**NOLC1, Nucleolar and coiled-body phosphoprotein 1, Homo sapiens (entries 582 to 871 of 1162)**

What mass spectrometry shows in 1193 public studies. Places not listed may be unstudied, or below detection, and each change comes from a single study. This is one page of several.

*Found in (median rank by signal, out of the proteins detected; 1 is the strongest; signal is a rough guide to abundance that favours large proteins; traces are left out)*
  myoblasts: no. 1800 of 3400 (1 study)
  spleen: no. 1800 of 3200 (1 study)
  cancer-associated fibroblasts: no. 2500 of 6700 (2 studies, 1300 to 3800)
  blastocyst: no. 2400 of 5800 (1 study)
  high-grade glioma: no. 2100 of 4600 (1 study)
  pancreatic stroma: no. 1400 of 2000 (1 study)
  skin fibroblasts: no. 2200 of 5000 (4 studies, 2100 to 3000)
  iPSC-derived macrophages: no. 2700 of 7200 (2 studies, 2100 to 3200)
  monocytes: no. 1900 of 3400 (2 studies, 1700 to 2000)
  myoblasts (Homo sapiens with Zika virus): no. 1800 of 3300 (1 study)
  cardiac organoids: no. 2300 of 5200 (2 studies, 2200 to 2500)
  coronary artery smooth muscle cells: no. 2100 of 4000 (1 study)
  breast: no. 2600 of 6600 (2 studies, 480 to 4800)
  hippocampal graft (Homo sapiens with Mus musculus): no. 2800 of 7600 (1 study)
  HepAD38 cells: no. 2200 of 4400 (1 study)
  HUVEC-CS cells: no. 2500 of 5900 (1 study)
  kidney: no. 1800 of 3000 (1 study)
  IMR-90 cells: no. 2900 of 7500 (1 study)
  podocytes: no. 1800 of 2900 (1 study)
  LX-2 cells: no. 2800 of 7300 (2 studies, 2300 to 3400)
  circulating osteoprogenitor cells: no. 1800 of 2900 (1 study)
  KGN cells: no. 2100 of 4100 (3 studies, 1200 to 3200)
  colon goblet cells: no. 2800 of 6800 (1 study)
  synovial fibroblasts: no. 2200 of 4100 (2 studies, 460 to 3800)
  brain endothelial cells: no. 3100 of 8500 (1 study)
  jejunal enteroids: no. 2800 of 6700 (1 study)
  WI-38 cells: no. 1700 of 2500 (1 study)
  HMEC-1 cells: no. 2000 of 3300 (1 study)
  bone marrow mesenchymal progenitor cells: no. 2000 of 3500 (1 study)
  kidney tubulointerstitium: no. 2900 of 6800 (1 study)
  kidney tubules: no. 2400 of 5000 (1 study)
  bile duct: no. 2400 of 4600 (1 study)
  iPSC-derived dopaminergic neurons: no. 3300 of 8800 (1 study)
  bone marrow mesenchymal stromal cells: no. 2700 of 5800 (1 study)
  internal thoracic artery endothelial cells: no. 1900 of 3000 (1 study)
  HFFF-TERT fibroblasts (Homo sapiens with human cytomegalovirus): no. 2700 of 5800 (1 study)
  dermal fibroblasts: no. 2700 of 5800 (5 studies, 2400 to 4000)
  lung tumor: no. 2500 of 5100 (4 studies, 1700 to 3300)
  skin: no. 2500 of 4700 (3 studies, 1300 to 2500)
  THP-1 cells (Homo sapiens with Mycobacterium marinum): no. 2000 of 3100 (1 study)
  aortic endothelial cells: no. 2800 of 6100 (2 studies, 2100 to 3600)
  myotubes: no. 2500 of 4800 (1 study)
  pelvis: no. 2700 of 5400 (1 study)
  kidney endothelial cells: no. 3400 of 8500 (1 study)
  olfactory mucosa: no. 2100 of 3300 (1 study)
  adipose-derived stem cells: no. 2100 of 3100 (1 study)
  colon mucosa: no. 2200 of 3300 (3 studies, 2100 to 2500)
  AGS cells: no. 2800 of 5300 (3 studies, 1400 to 3000)
  vertebra: no. 2900 of 5700 (1 study)
  primary hepatocytes: no. 2800 of 5400 (2 studies, 2600 to 3100)
  hepatic stellate cells: no. 3100 of 6400 (1 study)
  articular chondrocytes: no. 3300 of 7200 (1 study)
  Ewing sarcoma cells: no. 3500 of 7300 (1 study)
  CA1 region of hippocampus: no. 3000 of 5300 (1 study)
  cerebral cortex: no. 3100 of 5600 (3 studies, 2200 to 3100)
  hippocampus: no. 3000 of 5300 (1 study)
  liver: no. 2900 of 5000 (8 studies, middle half 2400 to 3100)
  cerebellum: no. 2500 of 3700 (2 studies, 2500 to 2600)
  ileum: no. 2500 of 3500 (1 study)
  microglia: no. 3500 of 7200 (1 study)
  lung endothelial cells: no. 3800 of 8500 (1 study)
  craniopharyngioma: no. 2500 of 3600 (1 study)
  soleus muscle: no. 3200 of 5800 (1 study)
  thoracic aorta: no. 3500 of 6800 (1 study)
  liver endothelial cells: no. 3900 of 8400 (1 study)
  KURAMOCHI cells: no. 3000 of 5100 (1 study)
  endothelial colony forming cells: no. 3900 of 8300 (1 study)
  brain: no. 3000 of 4900 (2 studies, 2900 to 3100)
  blood outgrowth endothelial cells: no. 4000 of 8300 (1 study)
  HCC1937 cells: no. 2800 of 4100 (1 study)
  nasal mucosa: no. 2800 of 4000 (1 study)
  skin-derived mast cells: no. 2800 of 4100 (1 study)
  cardiac endothelial cells: no. 4100 of 8400 (1 study)
  heart left ventricle: no. 3800 of 6800 (2 studies, 3300 to 4200)
  entorhinal cortex: no. 3300 of 4800 (1 study)
  kidney cortex: no. 3700 of 6200 (1 study)
  skull: no. 3500 of 5100 (1 study)
  skin organoid epidermis: no. 4100 of 7100 (1 study)
  adrenal gland: no. 4100 of 6900 (2 studies, 3600 to 4600)
  organotypic epidermis: no. 4000 of 6700 (1 study)
  germinal vesicle oocytes: no. 4000 of 6000 (1 study)
  intestinal organoid monolayers (Homo sapiens with microbial community): no. 4400 of 6300 (1 study)

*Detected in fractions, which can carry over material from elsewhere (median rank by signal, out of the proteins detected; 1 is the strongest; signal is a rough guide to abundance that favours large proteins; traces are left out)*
  HCT116 cells, nucleoli: no. 5 of 970 (1 study)
  Huh7 cells, nucleus: no. 22 of 4200 (1 study)
  SU-DHL-5 cells, chromatin: no. 31 of 3400 (1 study)
  HAP1 cells, nucleus: no. 55 of 2400 (1 study)
  lung cancer cell lines, culture medium: no. 80 of 4100 (1 study)
  KU812 cells, RNA-binding proteome: no. 62 of 1400 (1 study)
  HEK293 cells, nucleoplasm: no. 130 of 3700 (2 studies, 120 to 130)
  KM12L4a cells, culture medium: no. 110 of 2700 (1 study)
  pancreatic cancer cell lines, culture medium: no. 140 of 4100 (1 study)
  Huh7 cells, cytoplasm: no. 180 of 5700 (1 study)
  naive pluripotent stem cells, chromatin: no. 180 of 5600 (1 study)
  breast cancer bone metastatic cells, Dact1 condensates: no. 79 of 1100 (1 study)
  KBM-7 cells, chromatin: no. 140 of 3200 (1 study)
  fibroblasts, nucleus (Homo sapiens with Murine respirovirus): no. 200 of 6600 (1 study)
  fibroblasts, nucleus: no. 200 of 6600 (1 study)
  HEK293 cells, chromatin: no. 170 of 4500 (1 study)
  HEK293 cells, Sarkosyl-soluble fraction: no. 150 of 3300 (1 study)
  REH cells, nucleus: no. 99 of 1400 (1 study)
  colorectal cancer cell lines, culture medium: no. 200 of 4100 (1 study)
  RPE1 cells, chromatin: no. 220 of 4600 (1 study)
  cancer-associated fibroblasts, culture medium: no. 220 of 4100 (1 study)
  K562 cells, NP-40-soluble fraction: no. 300 of 5400 (1 study)
  HL-60 cells, nucleus: no. 170 of 1600 (2 studies, 140 to 210)
  HCT116 cells, nucleus: no. 240 of 3100 (4 studies, 170 to 300)
  U2OS cells, chromatin: no. 310 of 4400 (2 studies, 220 to 410)
  HEK293T cells, polyG inclusions: no. 110 of 520 (1 study)
  T-47D cells, extracellular vesicles: no. 130 of 690 (1 study)
  MDA-MB-231 cells, perchloric acid-soluble fraction: no. 120 of 540 (1 study)
  HCT116 cells, cytoplasm: no. 300 of 3200 (1 study)
  MIA PaCa-2 cells, culture medium: no. 280 of 2600 (2 studies, 270 to 280)
  HCT116 cells, membranes: no. 280 of 2400 (1 study)
  HEK293 cells, polysome fractions 11-20: no. 280 of 2300 (1 study)
  A549 cells, early endosomes (Homo sapiens with Influenza A virus): no. 510 of 7400 (1 study)
  stomach, ultrafiltrate below 10 kDa: no. 240 of 1700 (1 study)
  U2OS cells, nucleus: no. 290 of 2300 (2 studies, 250 to 330)
  MDA-MB-231 cells, nucleus: no. 420 of 4600 (1 study)
  U2OS cells, microtubule-enriched residue: no. 360 of 2800 (1 study)
  HEK293 cells, cytosol: no. 410 of 3500 (1 study)
  foreskin fibroblasts, nucleus: no. 470 of 4500 (1 study)
  A549 cells, nucleus: no. 280 of 1500 (1 study)
  U2OS cells, SDS-insoluble fraction: no. 240 of 1000 (1 study)
  HEK293F cells, nucleus: no. 580 of 5100 (1 study)
  HBEC34-KT cells, culture medium: no. 570 of 5000 (1 study)
  PANC-1 cells, culture medium: no. 430 of 2800 (1 study)
  BEAS-2B cells, nucleus: no. 490 of 3600 (1 study)
  Huh7 cells, polysomes (Homo sapiens with Poliovirus): no. 270 of 990 (1 study)
  HEK293 cells, nucleus: no. 300 of 1200 (1 study)
  RPE1 cells, DNA-protein cross-links: no. 420 of 2200 (1 study)
  Jurkat cells, nucleus: no. 390 of 1900 (1 study)
  pancreatic cancer cell lines, cell surface: no. 540 of 3600 (1 study)
  BLaER1 cells, chromatin: no. 690 of 4800 (1 study)
  HD-MB03 cells, nucleus: no. 500 of 2200 (1 study)
  MEG-01 cells, secretome: no. 530 of 2300 (1 study)
  pancreatic cancer cell lines, nucleus: no. 580 of 2800 (1 study)
  HCT116 cells, culture medium: no. 540 of 2500 (1 study)
  K562 cells, lysosomes: no. 690 of 3700 (1 study)
  A549 cells, late endosomes (Homo sapiens with Influenza A virus): no. 980 of 7200 (1 study)
  MIA PaCa-2 cells, membranes: no. 560 of 2300 (1 study)
  PC-3 cells, membranes: no. 820 of 4600 (1 study)
  SH-SY5Y cells, cell surface: no. 600 of 2300 (1 study)
  HEK293T cells, FUS droplets: no. 630 of 2400 (1 study)
  glioblastoma cells, mitochondria-associated membranes: no. 1100 of 7500 (1 study)
  H1299 cells, nuclear inclusions: no. 760 of 3300 (1 study)
  SHEP21N cells, membranes: no. 750 of 3200 (1 study)
  HEK293T cells, microsomes: no. 1100 of 6400 (1 study)
  ARH-77 cells, cell surface: no. 670 of 2500 (1 study)
  Jurkat cells, extracellular vesicles: no. 1000 of 4600 (1 study)
  AMO-1 cells, cell surface: no. 880 of 3300 (2 studies, 800 to 950)
  RPMI 8226 cells, cell surface: no. 930 of 3400 (1 study)
  IMR-90 cells, insoluble fraction: no. 1400 of 7300 (1 study)
  HEK293 cells, soluble fraction: no. 1200 of 4300 (1 study)
  fibroblasts, organelles: no. 2000 of 6700 (1 study)

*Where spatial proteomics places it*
  nucleus: NCI-H1975 cells, NCI-H2009 cells, NCI-H727 cells, U2OS cells, liver, SGBS adipocytes, SGBS preadipocytes, iNeurons

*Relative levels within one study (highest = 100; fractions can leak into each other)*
  prostate cancer cell lines 100, upper aerodigestive tract cancer cell lines 77, esophagus cancer cell lines 75, haematopoietic and lymphoid cancer cell lines 73, down to thyroid cancer cells 16
  T47D cells 100, CAL-51 cells 83, SUM149PT cells 79, HCC1143 cells 72, down to HCC1419 cells 47
  HCC2157 cells 100, HCC1599 cells 77, BT-549 cells 50, MDA-MB-453 cells 48, down to MDA-MB-231 cells 29
  induced pluripotent stem cells 100, embryoid bodies 86, foreskin fibroblasts 34
  HT-29 cells 100, induced pluripotent stem cells 71, RKO cells 41
  embryonic stem cells 100, embryoid bodies 69, foreskin fibroblasts 46
  embryonic stem cells 100, embryoid bodies 67, foreskin fibroblasts 41
  ACHN cells 100, Caki-1 cells 88, ECRF24 cells 53, A-498 cells 49, down to Caki-2 cells 44
  HEL92.1.7 cells 100, ME-1 cells 87, PLB-985 cells 86, SET-2 cells 70, down to MM1 cells 25
  A375 cells 100, G-361 cells 35, RPMI-7951 cells 34, SH-4 cells 31, down to SK-MEL-1 cells 26
  KYSE-270 cells 100, SU.86.86 cells 52, COR-L24 cells 23, TT cells 23
  2102Ep cells 100, embryonic stem cells 81
  induced pluripotent stem cells 100, iPSC-derived endothelial cells 36, HUVEC 26
  Jurkat cells 100, HEK293T cells 75, SK-N-AS cells 52, CAL-33 cells 47
  HCT116 cells 100, HEK293T cells 53, RPE1 cells 38, U2OS cells 25
  PH5CH hepatocytes 100, HLE cells 94, HuH-1 cells 90, HLF cells 85, down to SNU-182 cells 38
  Jurkat cells 100, SK-MEL-2 cells 78, K562 cells 76, NCI-H2030 cells 71, down to LPS141 cells 38
  lung cancer cell lines culture medium 100, pancreatic cancer cell lines culture medium 68, colorectal cancer cell lines culture medium 56, cancer-associated fibroblasts culture medium 53
  PH5CH-LTm cells 100, PH5CM-LTb1 cells 91, PH5CH cells 59, HLE cells 56, down to SNU-182 cells 22
  PANC-1 and stellate cell co-culture 100, PANC-1 cells 67, pancreatic stellate cells 4
  PANC-1 cells 100, PANC-1 and stellate cell co-culture 69, pancreatic stellate cells 4
  A2780 cells 100, OVSAHO cells 61, ES-2 cells 53, NIH:OVCAR-3 cells 52, down to SK-OV-3 cells 12
  fractions of neural stem cells: nucleus 100, whole 13, cytosol 10
  proximal colon 100, distal colon 91, terminal ileum 50
  fractions of HEK293T cells: whole 100, microsomes 54, REEP5-positive ER membrane vesicles 52
  fractions of HEK293T cells: whole 100, SEC61b-positive ER membrane vesicles 53, microsomes 51
  fractions of MDA-MB-231 cells: large extracellular vesicles 100, small extracellular vesicles 29, blebbisomes 7, motile vesicles 4

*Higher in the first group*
  human A673 Ewing sarcoma cells | 3D culture vs 2D adherent culture, control shGFP cells | 1.9× (n=3)
  angular gyrus of human brain, sarkosyl-insoluble fraction | Alzheimer's disease vs age-matched controls | 2.3× (n=44)
  primary human brain astrocytes cultured from healthy cortical tissue | SARS-CoV-2 infection vs mock | 1.5× (n=3)
  primary human brain astrocytes cultured from healthy cortical tissue | HIV-1 and SARS-CoV-2 co-infection vs mock | 1.5× (n=3)
  primary B cells isolated from human peripheral blood and cultured | EBV infection (2 days) vs uninfected | 2.6× (n=3)
  primary B cells isolated from human peripheral blood and cultured | EBV infection (4 days) vs uninfected | 2.7× (n=3)
  primary B cells isolated from human peripheral blood and cultured | EBV infection (7 days) vs uninfected | 2× (n=3)
  primary B cells isolated from human peripheral blood and cultured | EBV infection (14 days) vs uninfected | 1.4× (n=3)
  human Caco-2 cells | TNFa-mix vs untreated | 1.9× (n=6)
  human clear cell renal cell carcinoma (ccRCC) cell line cells | STBD1 siRNA knockdown vs control siRNA | 1.9× (n=3)
  choroid plexus organoids grown from a human stem cell line | 1% O2 for 24 h then 24 h normoxia vs healthy normoxia | 1.9× (n=9)
  primary chronic lymphocytic leukemia B cells from peripheral blood of patients, cultured ex vivo | 48 h after BCR stimulation vs before stimulation | 2.5× (n=6)
  primary chronic lymphocytic leukemia B cells from peripheral blood of patients, cultured ex vivo | 96 h after BCR stimulation vs before stimulation | 1.9× (n=6)
  colon tissue from colorectal cancer patients | colorectal cancer tumor vs adjacent normal tissue | 1.8× (n=45)
  colorectal adenocarcinoma tissue of colorectal cancer patients vs colonic mucosa of colorectal cancer patients | colorectal adenocarcinoma vs matched benign colonic mucosa | 2× (n=15)
  human CRL-1620 brain cancer cells | Plasmax vs DMEM culture medium | 2.1× (n=3)
  esophageal biopsies from people | active eosinophilic esophagitis vs controls without active disease | 1.6× (n=15)
  microdissected parenchymal regions of pancreas from pancreatic ductal adenocarcinoma patients | neoplastic parenchyma vs histologically healthy acinar parenchyma | 2.4× (n=9)
  laser-microdissected epithelial cells from human fallopian tube lesions and high-grade serous carcinoma | STIL vs FOXJ1-negative epithelium | 1.6× (n=8)
  laser-microdissected epithelial cells from human fallopian tube lesions and high-grade serous carcinoma | invasive carcinoma vs FOXJ1-negative epithelium | 1.8× (n=6)
  human HEK293T cells | cPDS vs untreated | 1.6× (n=5)
  human HFF-1 foreskin fibroblasts | HCMV infection (48 h) vs mock, in ZAP knockout cells | 3.2× (n=4)
  human HT-29 colorectal adenocarcinoma cells | 50 µM mitragynine (24 h) vs DMSO vehicle | 2.8× (n=5)
  polysomes isolated from human Huh7 cells | poliovirus (3 h) vs mock | 2.1× (n=3)
  polysomes isolated from human Huh7 cells | poliovirus (4 h) vs mock | 4.2× (n=3)
  secretome (conditioned medium) of human Huh-7 cells | 5 uM alpha-amanitin (24 h) vs DMSO control | 1.3× (n=2)
  human induced pluripotent stem cells 201B7 vs human dermal fibroblasts HDF1388 in culture | iPSC 201B7 vs parental dermal fibroblasts | quantified only in iPSC (n=3)
  laser-microdissected inner epidermis (excluding stratum corneum) of human skin biopsies | lesional vs non-lesional skin of psoriasis patients | 1.5× (n=8)
  laser-microdissected inner epidermis (excluding stratum corneum) of human skin biopsies | lesional psoriasis skin vs healthy control skin | 1.5× (n=8)
  human induced pluripotent stem cells differentiated into keratinocytes in culture | passage 0 vs day 17 of differentiation | 2× (n=5)
  human K029A melanoma cells | chronic BRAF-inhibitor resistant vs parental, both DMSO-treated | 1.7× (n=3)
  human K562 cells separated by centrifugal elutriation | G2 phase vs G1 phase | 1.3× (n=3)
  surgically resected lung tissue from lung adenocarcinoma patients | lung adenocarcinoma vs matched adjacent normal lung | 3× (n=22)
  IL-2 expanded human MAIT cells isolated from blood and cultured | stimulation (anti-CD3/CD28, IL-12, IL-18, 18 h) vs IL-2 only | 2.9× (n=4)
  human MDA-MB-231 breast cancer cells | actinomycin D (18 h) vs untreated | 1.5× (n=5)
  human MDA-MB-231BR breast cancer cells | Plasmax vs DMEM culture medium | 9.1× (n=3)
  human MIA PaCa-2 pancreatic cancer cells | P3H1 siRNA vs control siRNA | 3× (n=3)
  formalin-fixed paraffin-embedded pancreas tissue from people | pancreatic ductal adenocarcinoma vs normal | 1.7× (n=9)
  human PC-3 prostate cancer cells | long-term zinc treatment vs untreated | 1.7× (n=3)
  human induced pluripotent stem cell-derived retinal pigment epithelium monolayers | 12 h after enzymatic dissociation vs undissociated monolayer | 2× (n=3)
  human induced pluripotent stem cell-derived retinal pigment epithelium monolayers | 48 h after enzymatic dissociation vs undissociated monolayer | 1.9× (n=3)
  culture supernatant of human THP-1 cells | TNF plus cycloheximide (24 h) vs before treatment | 10× (n=4)
  human U-2 OS osteosarcoma cells | 32 °C vs 37 °C in non-silencing control cells | 1.5× (n=4)
  culture supernatant of human U937 cells | TNF plus Smac mimetic plus IDN-6556 (7 h) vs untreated | 3× (n=4)
  culture supernatant of human U937 cells | IDN-6556 added to TNF plus Smac mimetic (7 h) | 2.9× (n=4)
  uterine fibroid tissue from women undergoing surgery vs uterine myometrium tissue from women undergoing surgery for uterine fibroids | fibroid vs myometrium | 1.4× (n=39)

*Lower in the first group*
  human 1BR3-hTERT immortalized fibroblasts | 6 Gy irradiation (48 h) vs untreated, in PBRM1 knockout cells | 1.6× (n=2)
  human 22Rv1 prostate cancer cells | PeS-9 (4 µM, 48 h) vs DMSO vehicle | 1.9× (n=3)
  human 22Rv1 prostate cancer cells vs human RWPE-1 benign prostate epithelial cells | 22Rv1 prostate cancer cells vs benign RWPE-1 cells, both in MEM | 1.5× (n=3)
  human A375 melanoma cells | A922500 (DGAT1 inhibitor, 72 h) vs untreated | 1.7× (n=3)
  human A549 lung carcinoma cells (lysate) | actinomycin D + nutlin-3a vs untreated | 3.5× (n=3)
  human A673 Ewing sarcoma cells with doxycycline-inducible EWSR1-FLI1 shRNA | doxycycline-induced EWSR1-FLI1 knockdown vs untreated | 1.5× (n=3)
  human ASC/TERT1 adipose-derived mesenchymal stem cells carrying an empty vector | osteogenic induction for 14 days vs growth medium (day 0), mock control cells | 2.2× (n=3)
  human Calu-3 cells | SARS-CoV-2 infection (24 h) vs mock | 1.4× (n=3)
  human CD4+ T cells infected in vitro with wild-type HIV-1 | tazemetostat vs DMSO, wild-type HIV-1 infection | 1.5× (n=6)
  human cerebral organoids derived from stem cells | day 70 vs day 0 of differentiation | 1.3× (n=4)
  human cerebral organoids derived from stem cells | day 120 vs day 0 of differentiation | 1.4× (n=4)
  differentiated epithelial cells of human colon organoids grown in vitro vs stem cells of human colon organoids grown in vitro | differentiated cells vs stem cells | 2× (n=3)
  primary human coronary artery endothelial cells cultured for 7 days | 1% O2 vs 20% O2 for 7 days | 2× (n=5)
  10-week cortical organoids differentiated from human induced pluripotent stem cells vs human induced pluripotent stem cells (UCLiOO017-A-1 line) | cortical organoids (IDMA medium) vs undifferentiated iPSCs | 4.5× (n=3)
  10-week cortical organoids differentiated from human induced pluripotent stem cells vs human induced pluripotent stem cells (UCLiOO017-A-1 line) | cortical organoids (BrainPhys medium) vs undifferentiated iPSCs | 20× (n=3)
  conditioned medium of human H1299 leader subpopulation cells vs conditioned medium of human H1299 follower subpopulation cells | leader vs follower subpopulation | 2× (n=4)
  normal human dermal fibroblasts cultured in vitro | conversion into adipocyte-like cells vs non-converted fibroblasts | 1.8× (n=6)
  human neural stem cells differentiated in culture for 14 days vs human neural stem cells in culture | 14 days of differentiation (PBS) vs undifferentiated | 2.1× (n=3)
  human neocortex-derived neuroepithelial stem cell cultures | 60 days of differentiation vs undifferentiated stem cells | 1.8× (n=3)
  human neocortex-derived neuroepithelial stem cell cultures | 90 days of differentiation vs undifferentiated stem cells | 1.7× (n=3)
  conditioned medium of human DiFi colorectal cancer cells | 3D bioreactor vs 2D plate culture, supermeres | quantified only in Supermere 2D (n=3)
  embryoid bodies differentiated from human H9 embryonic stem cells vs human H9 embryonic stem cells | embryoid body differentiation vs undifferentiated stem cells | 1.4× (n=3)
  embryoid bodies differentiated from human HS980 embryonic stem cells vs human HS980 embryonic stem cells | embryoid body differentiation vs undifferentiated stem cells | 1.5× (n=3)
  FACS-sorted erythroid cells from in vitro differentiation of human CD34+ hematopoietic stem and progenitor cells | orthochromatic stage vs polychromatophilic stage | 1.9× (n=4)
  human EW-7 Ewing sarcoma cells with doxycycline-inducible EWSR1-FLI1 shRNA | doxycycline-induced EWSR1-FLI1 knockdown vs untreated | 1.5× (n=3)
  human GSC456 glioblastoma stem cells | YRDC knockdown vs control knockdown, both in high threonine medium | 1.4× (n=4)
  human HCC827 lung adenocarcinoma cells | gefitinib-resistant HCC827/GR vs parental HCC827 | 2.3× (n=3)
  human FreeStyle 293-F (HEK293) suspension cells | AAV5 triple transfection (72 h) vs mock transfection | 2.9× (n=3)
  mitoplasts from human HEK293 cells | ATPAF1, ATPAF2 and FMC1 triple knockout vs wild type | 1.6× (n=2)
  human HEK293T cells | chronic heat stress 39 °C for 4 days vs 37 °C, Hsp90α knockout | 2× (n=3)
  human HEK293T cells | chronic heat stress 39 °C for 4 days vs 37 °C, Hsp90β knockout | 2.1× (n=3)
  extracellular vesicles from human HEK-293T cells | TSPAN2 overexpression vs CD63 overexpression | 2.2× (n=3)
  CD34-positive hematopoietic stem cells from mobilized peripheral blood of healthy donors, expanded in vitro | 14 days on 3D PDMS scaffolds vs day 0 | 2.6× (n=4)
  human hematopoietic stem cells cultured ex vivo | day 11 vs day 7 of culture | 1.8× (n=4)
  human induced pluripotent stem cells undergoing hepatogenic differentiation | day 12 of hepatogenic differentiation vs day 0 undifferentiated | 6.1× (n=4)
  human induced pluripotent stem cells undergoing hepatogenic differentiation | day 12 of HC3X differentiation vs day 0 undifferentiated | 6.3× (n=4)
  human induced pluripotent stem cells undergoing hepatogenic differentiation | day 20 of HC3X differentiation vs day 0 undifferentiated | 4× (n=4)
  human HL-60 cells | ATRA (10 µM, 72 h) vs no ATRA, wild type | 4.1× (n=2)
  human HL-60 clone 15 cells | sodium butyrate (0.5 mM, 5 days) vs undifferentiated | 1.9× (n=4)
  human HL-60 clone 15 cells | sodium butyrate plus IL-5 (5 days) vs undifferentiated | 1.8× (n=4)
  human HT-1080 cells | PSTK knockout vs wild type | 1.6× (n=5)
  human HT-1080 cells | PSTK knockout vs wild type, both treated with BSO | 1.6× (n=5)
  human hTERT RPE-1 retinal pigment epithelial cells | ionizing radiation-induced senescence vs proliferating cells | 3.4× (n=4)
  human imBMEP-A immortalized bone marrow erythroid progenitor cells | day 7 vs day 0 of differentiation | 2× (n=8)
  NP-40-insoluble fraction of human IMR90 lung fibroblasts | replicative senescent vs proliferative | 1.6× (n=4)
  total lysate of human IMR90 lung fibroblasts | replicative senescent vs proliferative | 1.7× (n=4)
  proliferative early-passage human IMR90 lung fibroblasts | Inflachromene (5 days) vs untreated | 1.7× (n=3)
  human IMR90 lung fibroblasts | replicative senescence vs proliferative cells | 1.6× (n=4)
  human IMR90 lung fibroblasts | replicative senescence vs proliferative | 1.5× (n=4)
  human IMR90 lung fibroblasts | replicative senescence vs proliferative, both treated with 8 uM Bortezomib for 4 h | 1.6× (n=4)
  induced hepatocytes differentiated from human iPSCs in culture vs human induced pluripotent stem cells | induced hepatocytes vs iPSCs, both control | 3.3× (n=5)
  human hiPSC-derived Ngn2-induced neurons vs human hiPSCs | Ngn2-induced neurons (18 days) vs hiPSCs | 4.8× (n=2)
  H9 human embryonic stem cells differentiating into induced neurons by NGN2 induction | day 1 vs day 0 of neuronal differentiation | 4.5× (n=2)
  H9 human embryonic stem cells differentiating into induced neurons by NGN2 induction | day 2 vs day 0 of neuronal differentiation | 5.6× (n=2)
  H9 human embryonic stem cells differentiating into induced neurons by NGN2 induction | day 4 vs day 0 of neuronal differentiation | 6.2× (n=2)
  H9 human embryonic stem cells differentiating into induced neurons by NGN2 induction | day 6 vs day 0 of neuronal differentiation | 6.7× (n=2); this study has 3 more such comparisons
  human iPSC-derived NGN2-induced glial-free excitatory neurons (igNeurons) differentiated from iPSCs | 9 days of differentiation vs undifferentiated iPSCs | 9.3× (n=3)
  human iPSC-derived NGN2-induced glial-free excitatory neurons (igNeurons) differentiated from iPSCs | day 40 neurons vs undifferentiated iPSCs | quantified only in iPSC day 0 (n=3)
  human iPSC-derived cells carrying doxycycline-inducible NGN2, cultured feeder-free | day 7 of neuronal induction vs undifferentiated iPSCs | 5.2× (n=3)
  human iPSC-derived cells carrying doxycycline-inducible NGN2, cultured feeder-free | day 14 of neuronal induction vs undifferentiated iPSCs | 5.4× (n=3)
  human iPSC-derived cardiomyocytes | day 60 vs day 5 of maturation, cTnC D65A mutant | 8.7× (n=3)
  human iPSC-derived endothelial cells vs human induced pluripotent stem cells | iPSC-derived endothelial cells (day 21) vs undifferentiated iPSCs | 2.6× (n=3)